# Saccharomyces cerevisiae Putative flavin carrier protein 3 (FLC3)

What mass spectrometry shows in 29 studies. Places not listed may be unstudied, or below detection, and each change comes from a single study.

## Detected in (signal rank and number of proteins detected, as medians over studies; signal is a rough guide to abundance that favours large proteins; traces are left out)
cultured cells — #2100 of 3800 (20 studies, middle half 1800 to 2600)

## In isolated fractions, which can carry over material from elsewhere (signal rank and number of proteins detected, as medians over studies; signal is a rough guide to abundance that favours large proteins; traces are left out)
cultured cells, ER membranes, Rtn1 immunoisolation — #560 of 2300 (1 study)
cultured cells, ER membranes, Elo3 immunoisolation — #560 of 2100 (1 study)

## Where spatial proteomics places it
plasma membrane (UniProt gives endoplasmic reticulum) — yeast cells

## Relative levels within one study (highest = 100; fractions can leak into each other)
fractions of cultured cells: ER membranes, Rtn1 immunoisolation 100, carbonate-washed membranes 40, crude membranes 19, whole 14
fractions of cultured cells: 30 kDa filter retentate 100, 50 kDa filter retentate 47, 100 kDa filter retentate 19
fractions of cultured cells: 12,000 g pellet 100, 6,000 g pellet 91, 1,000 g pellet 71, 3,000 g pellet 69, down to cytosol 5

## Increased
soluble fraction of Saccharomyces cerevisiae cultures | 42 °C for 30 min then recovery at 25 °C vs 25 °C | 2.1x (n=3)
diploid SK1 budding yeast cells | 10 h vs 0 h in sporulation medium | 1.7x (n=3)
haploid Saccharomyces cerevisiae cells grown in SCD medium | prior heat shock vs no heat shock, 1 h glucose starvation | 1.7x (n=4)

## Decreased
chromatin fraction of alpha-factor G1-arrested Saccharomyces cerevisiae cells | Zeocin vs untreated, in wild-type cells | 1.6x (n=3)

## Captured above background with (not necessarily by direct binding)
anti-GFP pull-downs from rapamycin-treated Saccharomyces cerevisiae cells | eGFP-Atg8 pull-down (wild-type Ede1) vs untagged control | quantified only in Atg8 with Ede1 (n=4)
anti-EWSR1 immunoprecipitates from Saccharomyces cerevisiae cells | EWS::FLI1-expressing cells vs empty plasmid cells, anti-EWSR1 pull-down | 2.6x (n=3)

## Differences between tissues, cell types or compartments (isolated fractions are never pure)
Saccharomyces cerevisiae cells expressing Elo3 bait grown in SCD complete medium | Elo3-isolated ER membranes vs whole cell lysate | 7.7x higher (n=3)
Saccharomyces cerevisiae cells expressing Rtn1 bait grown in SCD complete medium | Rtn1-isolated ER membranes vs whole cell lysate | 7.2x higher (n=3)

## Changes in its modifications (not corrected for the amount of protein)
S616 phosphorylation (P53121): Saccharomyces cerevisiae BY4741 cells | starvation vs exponential growth | 1.7x lower (n=2)
S635 phosphorylation (P53121): Saccharomyces cerevisiae BY4741 cells | starvation vs exponential growth | 3.2x lower (n=2)
S639 phosphorylation (P53121): Saccharomyces cerevisiae BY4741 cells | starvation vs exponential growth | 5.5x lower (n=2)
S662 phosphorylation (P53121): Saccharomyces cerevisiae wild-type cells grown in synthetic dextrose complete medium | nitrogen starvation vs exponential growth, wild type | 2.5x higher (n=6)
S687 phosphorylation (P53121): Saccharomyces cerevisiae cells grown in SD medium | 8 days of starvation vs exponential growth, both untreated | 6.3x lower (n=3)
S687 phosphorylation (P53121): Saccharomyces cerevisiae BY4741 cells | starvation vs exponential growth | 2x higher (n=2)
S718 phosphorylation (P53121): Saccharomyces cerevisiae wild-type cells grown in synthetic dextrose complete medium | nitrogen starvation vs exponential growth, wild type | 1.7x higher (n=6)
S779 phosphorylation (P53121): Saccharomyces cerevisiae cells grown in SD medium | 8 days of starvation vs exponential growth, both untreated | 7.3x lower (n=3)
S782 phosphorylation (P53121): Saccharomyces cerevisiae cells grown in SD medium | 8 days of starvation vs exponential growth, both untreated | 8.2x lower (n=3)
S782 phosphorylation (P53121): Saccharomyces cerevisiae BY4741 cells | starvation vs exponential growth | 6.2x lower (n=2)
T642 phosphorylation (P53121): Saccharomyces cerevisiae BY4741 cells | starvation vs exponential growth | 5x lower (n=2)
T715 phosphorylation (P53121): Saccharomyces cerevisiae wild-type cells grown in synthetic dextrose complete medium | nitrogen starvation vs exponential growth, wild type | 1.7x higher (n=6)